# COMMD4 COMM domain containing 4 in Gallus gallus [A0A8V0ZQ21]

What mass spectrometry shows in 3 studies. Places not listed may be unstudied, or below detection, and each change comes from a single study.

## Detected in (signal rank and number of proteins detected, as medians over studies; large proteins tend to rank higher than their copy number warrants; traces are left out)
* liver	no. 3000 of 5300 (1 study)
* chondrogenic micromass culture	no. 3400 of 5900 (1 study)
* brain	no. 4000 of 6300 (1 study)